**Holliday junction branch migration complex subunit RuvB (ruvB) in Escherichia coli**

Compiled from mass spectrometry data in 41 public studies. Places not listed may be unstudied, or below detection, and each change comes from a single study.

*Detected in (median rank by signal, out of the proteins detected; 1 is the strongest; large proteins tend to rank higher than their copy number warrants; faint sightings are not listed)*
cultured cells (Escherichia coli with Piromyces finnis)	rank 790 of 1600 (1 study)
cultured cells	rank 1100 of 2000 (35 studies, middle half 940 to 1200)
cultured cells (Escherichia coli with Escherichia phage hildybeyeler)	rank 1300 of 2400 (1 study)
biofilm	rank 1300 of 2100 (2 studies, 1100 to 1500)
cultured cells (Escherichia coli with Escherichia virus T7)	rank 1600 of 2700 (1 study)

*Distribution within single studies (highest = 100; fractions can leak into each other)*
fractions of cultured cells: membrane vesicles, gradient fraction 8 100, membrane vesicles 98, membrane vesicles, gradient fraction 7 79, membranes 73, down to membrane vesicles, gradient fraction 2 42

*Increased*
90 min outgrowth vs stationary phase (0 min) — Escherichia coli K-12 cells growing in LB — 3.8x (n=2)
corramycin (0.125x MIC) vs DMSO — Escherichia coli ATCC 25922 cells grown in LB to early stationary phase — 2.7x (n=4)

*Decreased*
editing-deficient IleRS vs wild-type IleRS, both with clpB deletion and valine added — Escherichia coli K-12 cells — 1.6x (n=4)
editing-deficient IleRS vs wild-type IleRS, both with clpB deletion and norvaline added — Escherichia coli K-12 cells — 1.5x (n=4)
valine added vs no addition, editing-deficient IleRS with clpB deletion — Escherichia coli K-12 cells — 1.7x (n=4)
valine added vs no addition, editing-deficient IleRS — Escherichia coli K-12 cells — 1.5x (n=4)
hfq deletion vs wild type — Escherichia coli K-12 MG1655 cells grown in Gutnick minimal medium and nitrogen-starved for 24 h — 1.8x (n=3)
recA deletion vs wild type, both treated with ciprofloxacin — Escherichia coli ATCC 25922 cultures in LB medium — 2x (n=6)
recA deletion vs wild type, both treated with ciprofloxacin — Escherichia coli clinical isolate FI10 cultures in LB medium — 4.2x (n=6)
recA deletion vs wild type, both treated with ciprofloxacin — Escherichia coli clinical isolate FI14 cultures in LB medium — 10x (n=6)